CCAAT/enhancer-binding protein zeta (Cebpz), Mus musculus [P53569]

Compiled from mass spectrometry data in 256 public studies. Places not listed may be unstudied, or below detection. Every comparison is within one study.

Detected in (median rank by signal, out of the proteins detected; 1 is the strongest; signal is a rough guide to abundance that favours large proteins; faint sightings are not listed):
• N9 microglia	no. 380 of 6300 (1 study)
• NSC-34 cells	no. 400 of 6300 (1 study)
• ML-1 cells	no. 470 of 7000 (1 study)
• immortalized macrophages	no. 620 of 4900 (1 study)
• gastruloids	no. 800 of 5000 (1 study)
• MH22a cells	no. 930 of 6300 (1 study)
• B16-F10 cells	no. 1100 of 7400 (1 study)
• CLU177 cells	no. 830 of 4100 (1 study)
• lymph node T cells	no. 1100 of 7000 (1 study)
• E0771 cells	no. 1100 of 6000 (1 study)
• pluripotent stem cells	no. 1200 of 7000 (1 study)
• blood progenitor cells	no. 1300 of 8300 (1 study)
• Y1 cells	no. 840 of 3400 (1 study)
• CGR8 cells	no. 1100 of 6000 (1 study)
• LLC cells	no. 1100 of 5500 (1 study)
• head	no. 1200 of 5800 (1 study)
• mini-oocytes	no. 1300 of 6000 (1 study)
• muscle satellite cells	no. 850 of 2700 (1 study)
• Th2 cells	no. 1400 of 7200 (2 studies, 800 to 2100)
• activated B cells	no. 1500 of 7800 (2 studies, 1100 to 1900)
• hepatoma cells	no. 1600 of 8600 (1 study)
• embryo	no. 1300 of 5700 (1 study)
• embryonic stem cells	no. 1200 of 4900 (25 studies, middle half 900 to 1700)
• BV-2 cells	no. 1400 of 6100 (4 studies, 1100 to 2300)
• spermatogonia	no. 1400 of 5900 (2 studies, 1300 to 1500)
• Th17 cells	no. 1300 of 4600 (2 studies, 950 to 1600)
• anterior presomitic mesoderm	no. 1700 of 7500 (1 study)
• LM3 cells	no. 1500 of 5800 (1 study)
• cytotoxic T cells	no. 1600 of 6600 (5 studies, 1400 to 2200)
• preCFU-E bone marrow progenitors	no. 1300 of 4400 (1 study)
• Ba/F3 cells	no. 1400 of 4900 (3 studies, 900 to 1500)
• colon epithelium (Mus musculus with Citrobacter rodentium)	no. 1600 of 6300 (1 study)
• somites	no. 1800 of 7500 (1 study)
• IMG microglial cells	no. 1800 of 7700 (2 studies, 1400 to 2200)
• MutuDC cells	no. 1700 of 6400 (1 study)
• Hepa 1-6 cells	no. 1800 of 7800 (1 study)
• CD8+ T cells	no. 1800 of 6700 (12 studies, middle half 1300 to 2500)
• spermatocytes	no. 1800 of 7000 (1 study)
• posterior presomitic mesoderm	no. 1900 of 7400 (1 study)
• lung adenocarcinoma cells	no. 1600 of 5500 (1 study)
• B cells	no. 1800 of 6800 (2 studies, 650 to 3000)
• embryo head	no. 1900 of 7400 (1 study)
• T-cell blasts	no. 1500 of 4100 (1 study)
• Pfa1 cells	no. 1500 of 4100 (1 study)
• fetal liver HSPCs	no. 1400 of 3800 (1 study)
• preMegE bone marrow progenitors	no. 1600 of 4200 (1 study)
• colon epithelial cells	no. 2000 of 6800 (3 studies, 1200 to 4400)
• Hoxb8 progenitor cells	no. 1700 of 4800 (1 study)
• cortical astrocytes	no. 2000 of 6500 (1 study)
• Neuro-2a cells	no. 2100 of 6900 (3 studies, 1100 to 2100)
• MIN6 cells	no. 2300 of 8300 (1 study)
• fibroblasts	no. 2000 of 6400 (2 studies, 1800 to 2300)
• kidney medullary cells	no. 1700 of 4200 (1 study)
• activated CD4+ T cells	no. 1800 of 4600 (2 studies, 980 to 2600)
• immortalized bone marrow-derived macrophages	no. 1900 of 5100 (3 studies, 860 to 2500)
• NIH-3T3 cells	no. 1900 of 5300 (6 studies, 970 to 2600)
• RAW264.7 cells	no. 2000 of 5300 (3 studies, 1500 to 2900)
• muscle stem cells	no. 2200 of 6900 (1 study)
• embryonic fibroblasts	no. 2100 of 5900 (18 studies, middle half 1500 to 2500)
• MEF cells	no. 2000 of 5100 (1 study)
• T cells	no. 2200 of 6100 (3 studies, 1900 to 2700)
• activated splenocytes	no. 2000 of 5000 (1 study)
• primary myoblasts	no. 2100 of 5000 (2 studies, 1100 to 3000)
• AML cells	no. 2200 of 5600 (1 study)
• C2C12 cells	no. 2300 of 6100 (2 studies, 2100 to 2500)
• neural stem cells	no. 2300 of 6000 (2 studies, 1400 to 3100)
• Pfa1 embryonic fibroblasts	no. 1300 of 1900 (1 study)
• hepatocytes	no. 2500 of 7100 (2 studies, 1400 to 3600)
• pre-B cells	no. 1600 of 3100 (1 study)
• spinal cord neural stem cells	no. 2200 of 5400 (1 study)
• AML12 cells	no. 1900 of 4100 (3 studies, 1900 to 2500)
• J774A.1 cells	no. 2400 of 5900 (1 study)
• spleen B cells	no. 2400 of 5900 (2 studies, 2100 to 2700)
• hematopoietic progenitor cells	no. 2700 of 6600 (1 study)
• CD4+ T cells	no. 2800 of 7100 (7 studies, 1800 to 3700)
• small intestine	no. 2800 of 6900 (1 study)
• naive CD8+ T cells	no. 2300 of 4700 (2 studies, 1500 to 3100)
• iKras PDAC cells	no. 2400 of 5100 (1 study)
• intestinal organoids	no. 2500 of 5300 (2 studies, 2100 to 2800)
• Hoxb8-FL cells	no. 1800 of 2600 (1 study)
• blastocyst	no. 2300 of 4200 (3 studies, 1400 to 2700)
• B16 cells	no. 2700 of 5600 (1 study)
• naive CD4+ T cells	no. 2400 of 4500 (1 study)
• mIMCD-3 cells	no. 2600 of 5100 (2 studies, 2200 to 2900)
• back skin	no. 2200 of 3600 (1 study)
• γδT17 cells	no. 2800 of 6100 (1 study)
• pancreas	no. 3200 of 7400 (2 studies, 1600 to 4700)
• primary neurons	no. 3500 of 9200 (1 study)
• small cell lung cancer cells	no. 2800 of 5700 (1 study)
• lineage-negative bone marrow cells	no. 2400 of 4000 (1 study)
• cortical neurons (Mus musculus with West Nile virus)	no. 2700 of 4800 (1 study)
• testis	no. 3600 of 8900 (2 studies, 2800 to 4500)
• BMA3.1A7 cells	no. 2900 of 5500 (1 study)
• spinal cord stem cell cultures	no. 2700 of 4900 (1 study)
• bone marrow-derived macrophages	no. 3100 of 6300 (3 studies, 2300 to 4100)
• natural killer cells	no. 2700 of 4600 (2 studies)
• skeletal muscle	no. 3300 of 6600 (2 studies, 1200 to 5500)
• microglia	no. 3400 of 6700 (4 studies, 1000 to 3700)
• tenocytes	no. 3200 of 6200 (1 study)
• neocortex	no. 3000 of 5100 (1 study)
• bone marrow inflammatory monocytes	no. 3400 of 6700 (1 study)
• GT1-7 cells	no. 2700 of 4200 (1 study)
• bone marrow monocytes	no. 2700 of 4100 (1 study)
• lung fibroblasts	no. 3600 of 7100 (1 study)
• marginal zone B cells	no. 3000 of 4900 (1 study)
• splenic marginal zone B cells	no. 3000 of 4900 (1 study)
• lung tumor	no. 2900 of 4400 (1 study)
• bEnd.3 cells	no. 3200 of 5600 (1 study)
• pancreatic epithelial cells	no. 3200 of 5400 (1 study)
• cancer-associated fibroblasts	no. 3300 of 5500 (1 study)
• spinal cord macrophages	no. 4000 of 8400 (1 study)
• pancreatic cancer organoids	no. 3200 of 5100 (1 study)
• podocytes	no. 3900 of 7400 (1 study)
• macrophages	no. 3400 of 5500 (2 studies, 3000 to 3800)
• retinal progenitor cells	no. 3300 of 4700 (1 study)
• glomeruli	no. 4700 of 9700 (1 study)
• pancreatic cancer cells	no. 4000 of 7100 (1 study)
• thymus	no. 4200 of 7900 (2 studies, 3700 to 4800)
• spleen	no. 4300 of 8100 (7 studies, 2500 to 5400)
• liver	no. 4100 of 7200 (14 studies, middle half 3700 to 4900)
• hypothalamus	no. 3800 of 6000 (1 study)
• paw skin	no. 4100 of 6900 (2 studies, 3700 to 4400)
• cortical neurons	no. 3700 of 5400 (3 studies, 2500 to 4800)
• intestinal epithelial cells	no. 4300 of 7300 (1 study)
• ovary	no. 4300 of 6900 (2 studies, 3300 to 5200)
• pancreatic islets	no. 4700 of 8500 (2 studies, 3800 to 5600)
• diaphragm	no. 4100 of 6100 (1 study)
• colon	no. 5100 of 8800 (3 studies, 3700 to 6200)
• round spermatids	no. 4600 of 7000 (1 study)
• peritoneal macrophages	no. 4700 of 6800 (1 study)
• thoracic aorta	no. 5200 of 7900 (1 study)
• kidney	no. 6100 of 11000 (1 study)
• brain	no. 7000 of 11000 (1 study)

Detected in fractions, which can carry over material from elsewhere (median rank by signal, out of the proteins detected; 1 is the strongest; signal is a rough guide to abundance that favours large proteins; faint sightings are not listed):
• pluripotent stem cells, chromatin	no. 260 of 5600 (1 study)
• embryonic stem cells, chromatin	no. 230 of 3500 (5 studies, 210 to 490)
• epiblast stem cells, chromatin	no. 280 of 4000 (1 study)
• early differentiated embryonic stem cells, chromatin	no. 330 of 4200 (1 study)
• embryonic stem cells, mitotic chromosomes	no. 300 of 3100 (1 study)
• embryonic stem cells, nucleus	no. 490 of 4200 (3 studies, 300 to 690)
• C2C12 cells, nucleus	no. 590 of 5800 (1 study)
• embryonic stem cells, nuclear extract	no. 540 of 3800 (1 study)
• leptotene/zygotene spermatocytes, chromatin	no. 380 of 1700 (1 study)
• mesothelial cells, membranes	no. 930 of 6000 (1 study)
• iKras PDAC cells, RNA-bound proteins (OOPS interface)	no. 570 of 2200 (1 study)
• forebrain excitatory neurons, nucleus	no. 590 of 2100 (1 study)
• stem cells, chromatin	no. 900 of 4600 (1 study)

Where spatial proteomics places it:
• nucleus, non-chromatin	E14TG2a cells
• nucleus	liver

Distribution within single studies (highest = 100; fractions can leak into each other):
• blastocyst 100, 8-cell embryo 53, morula 29, late 2-cell embryo 18, down to 4-cell embryo 15
• BV-2 cells 100, microglia 33, cultured microglia 6
• liver 100, kidney 69, brain 49
• fractions of neural stem cells: nucleus 100, whole 28, cytosol 8

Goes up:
• LPS + IL-4 stimulation vs naive — primary B cells from mouse lymph nodes, activated in culture — 4.6× (n=3)
• activated vs naive — primary B cells from mouse lymph nodes — 3.6× (n=3)
• LPS and IL-4 (24 h) vs naive — CD19+ B cells sorted from lymph nodes of adult C57BL/6 mice — 3.7× (n=3)
• anti-CD40 (40 h) vs naive — B cells purified from lymph nodes of adult C57BL/6 mice — 5× (n=3)
• anti-CD40 + IL-4 (40 h) vs naive — B cells purified from lymph nodes of adult C57BL/6 mice — 3.5× (n=3)
• anti-IgM (40 h) vs naive — B cells purified from lymph nodes of adult C57BL/6 mice — 11× (n=3)
• anti-IgM + anti-CD40 (40 h) vs naive — B cells purified from lymph nodes of adult C57BL/6 mice — 11× (n=3); this study has 2 more such comparisons
• blastocyst vs full-grown oocyte — blastocysts from C57BL/6J female x PWK/PhJ male mice, cultured in vitro from 8-cell embryos vs full-grown oocytes of C57BL/6J female mice — quantified only in Blastocyst (n=2)
• leukemia with heterozygous mutant IL7R vs control pro/pre-B cells — sorted CD45-intermediate B220-intermediate IgM-negative pro- and pre-B cell precursors from bone marrow of mice — 2.1× (n=3)
• leukemia with homozygous mutant IL7R vs control pro/pre-B cells — sorted CD45-intermediate B220-intermediate IgM-negative pro- and pre-B cell precursors from bone marrow of mice — 2.4× (n=3)
• CD3/CD28 stimulation for 48 h vs not stimulated, Foxk1 knockout — CD8+ T cells from wild-type mice — 2.1× (n=4)
• wild-type C. rodentium-attached cells (6 dpi) vs uninfected — EpCAM+ colonic epithelial cells sorted from distal colon of C57BL/6 mice — 1.5× (n=3)
• CRM12 C. rodentium-attached cells (6 dpi) vs uninfected — EpCAM+ colonic epithelial cells sorted from distal colon of C57BL/6 mice — 1.8× (n=3)
• CYLD-deficient vs wild-type, day 4 of reprogramming — mouse embryonic fibroblasts and early iPSC colonies during reprogramming with Yamanaka factors — 1.8× (n=3)
• day 3 vs day 0 of reprogramming, CYLD-deficient — mouse embryonic fibroblasts and early iPSC colonies during reprogramming with Yamanaka factors — 1.7× (n=3)
• wild-type Citrobacter rodentium infection vs uninfected — intestinal epithelial cells isolated from the colon of mice — 2.4× (n=2)
• liver-specific Lonp1 knockout vs wild type — liver of mice — 2.1× (n=3)
• low arginine vs normal arginine medium, both with DMSO — mouse MBEC4 brain microvascular endothelial cells — 1.6× (n=3)
• low arginine vs normal arginine medium, both with GCN2iB — mouse MBEC4 brain microvascular endothelial cells — 1.7× (n=3)
• Ndufs4 knockout vs non-targeting control — allograft tumors of mouse melanoma cells grown in C57BL/6 mice — 1.3× (n=4)
• 24 h activation with anti-CD3/CD28 vs resting, young mice — naive CD4+ T cells purified from spleens of mice — 8.5× (n=3)
• valinomycin with oleic acid vs valinomycin alone — mouse NIH-3T3 fibroblasts — 7.4× (n=3)
• siRNA knockdown vs negative control siRNA — cultured NG2-positive pericytes from mouse skin — 2.1× (n=3)

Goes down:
• Myc knockout vs control — splenic follicular B cells from mice, sorted and activated in culture with anti-IgM and IL-4 for 24 h — 2.2× (n=3)
• mTOR inhibitor (5 days) vs normal E4.5 — single pre-implantation mouse embryos — quantified only in E4.5 normal (n=4)
• C. rodentium-attached vs non-attached cells, wild-type infection at 6 dpi — EpCAM+ colonic epithelial cells sorted from distal colon of C57BL/6 mice — 2.1× (n=3)
• C. rodentium-attached vs non-attached cells, CRM12 infection at 6 dpi — EpCAM+ colonic epithelial cells sorted from distal colon of C57BL/6 mice — 1.5× (n=3)
• oxaliplatin (50 uM, 48 h) vs vehicle — cultured dorsal root ganglion explants of adult wild-type mice — 2.1× (n=4)
• oxaliplatin (25 uM, 48 h) vs vehicle — cultured dorsal root ganglion explants of adult wild-type mice — quantified only in Vehicle (n=4)
• 96 h vs 0 h — mouse embryonic stem cell-derived gastruloids — 1.5× (n=3)
• 120 h vs 0 h — mouse embryonic stem cell-derived gastruloids — 1.6× (n=3)
• day 4 neutrophils vs day 0 progenitors, control cells — neutrophils differentiated from mouse Hoxb8 cells for 4 days vs mouse Hoxb8 cell-derived progenitors, before differentiation — 11× (n=3)
• transfected Kdo2-lipid A (1 ng/mL, 24 h) vs untreated — immortalized bone-marrow-derived macrophages from mice — 1.9× (n=3)
• LPS (6 h) vs untreated — immortalized mouse macrophages (wild type) — 1.8× (n=3)
• LPS (24 h) vs untreated — immortalized mouse macrophages (wild type) — 1.7× (n=3)
• LPS (6 h) vs untreated, in MARCKS knockout cells — immortalized mouse macrophages with CRISPR MARCKS knockout — 2× (n=3)
• LPS (24 h) vs untreated, in MARCKS knockout cells — immortalized mouse macrophages with CRISPR MARCKS knockout — 2× (n=3)
• differentiated enterocyte-like state (Wnt inhibition with IWP-2) vs crypt-like state (Wnt stimulation with CHIR99021) — mini-gut organoids grown from mouse Lgr5+ intestinal stem cells in Matrigel — 3.8× (n=3)
• differentiated (Wnt inhibition, IWP-2) vs crypt-like (Wnt stimulation, CHIR99021) — mini-gut organoids grown in Matrigel from mouse Lgr5+ intestinal stem cells — 3.8× (n=3)
• 4 weeks vs 1 week of age — kidney of C57BL/6J mice — 2× (n=10)
• 450 mOsm/l medium vs 350 mOsm/l control, both at 37 °C — quiescent primary lung fibroblasts from mice, grown to confluence in culture — 1.5× (n=2)
• IgE and IL-33 vs untreated — cultured primary mouse mast cells — 1.6× (n=4)
• IgE, IL-4 and IL-33 vs untreated — cultured primary mouse mast cells — 1.8× (n=4)
• tirapazamine-resistant subline (kept in 5 µM tirapazamine) vs parental line — mouse MH22a hepatoma cells — 1.3× (n=3)
• E15.5 vs E14 — neocortex lysate of CD-1 mice — 1.9× (n=3)
• valinomycin vs vehicle — mouse NIH-3T3 fibroblasts — 5.6× (n=3)
• ERK inhibitor (24 h) vs DMSO — primary myoblasts isolated from mouse gastrocnemius muscle and expanded in culture — 1.9× (n=3)
• early diplotene vs late pachytene spermatocytes — sorted male germ cells from mouse testis — 2.4× (n=3)

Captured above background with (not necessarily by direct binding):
• EU-labelled vs no-EU control, 0 h of NANOG degradation — EU-RNA click-chemistry pull-downs from mouse embryonic stem cells — 2.7× (n=3)
• EU-labelled vs no-EU control, 2 h of NANOG degradation — EU-RNA click-chemistry pull-downs from mouse embryonic stem cells — 4.2× (n=3)
• hydroxylamine-treated vs no-hydroxylamine control, untreated cells — acyl-biotin exchange pull-downs from immortalized mouse bone marrow-derived macrophages — 2.7× (n=3)
• hydroxylamine-treated vs no-hydroxylamine control, LPS-stimulated cells — acyl-biotin exchange pull-downs from immortalized mouse bone marrow-derived macrophages — 4.7× (n=3)
• MCM2-TurboID pull-down vs control — streptavidin pull-downs of biotinylated proteins from S-phase synchronized mouse NIH3T3 cells — 29× (n=2)
• POLE3-TurboID pull-down vs control — streptavidin pull-downs of biotinylated proteins from S-phase synchronized mouse NIH3T3 cells — 290× (n=2)
• POLE4-TurboID pull-down vs control — streptavidin pull-downs of biotinylated proteins from S-phase synchronized mouse NIH3T3 cells — 65× (n=2)
• EED pull-down from wild-type vs Eed knockout cells — anti-EED pull-downs from mouse trophoblast stem cells — quantified only in wild type (n=3)

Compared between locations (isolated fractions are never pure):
• kidney vs liver, ZT7 — Mus musculus nuclear extract — 2.6× lower (n=3)
• liver vs brain — Mus musculus — 2× higher (n=2)
• nucleus vs whole cell input — mouse neural stem cells — 3.6× higher (n=4)
• nucleus vs cytosol — mouse neural stem cells — 11× higher (n=4)
• pDC vs cDC1 — Mus musculus — 2.5× lower (n=4)
• pDC vs cDC2 — Mus musculus — 2.2× lower (n=4)
• TIS vs parental cell lysate — Mus musculus T-cell blasts — 4.7× lower (n=3)
• TIS vs parental cell lysate — Mus musculus T-cell blasts — 13× lower (n=3)
• exosomes vs parental cell lysate — Mus musculus T-cell blasts — 11× lower (n=3)

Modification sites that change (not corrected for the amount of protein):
• S2 phosphorylation (P53569): Ybx1 shRNA knockdown vs non-targeting shRNA — mouse Ba/F3 pro-B cells expressing JAK2 V617F — 1.6× higher (n=4)
• S629 and/or S641 phosphorylation (P53569): 450 mOsm/l medium vs 350 mOsm/l control, both at 37 °C — quiescent primary lung fibroblasts from mice, grown to confluence in culture — 1.3× lower (n=2)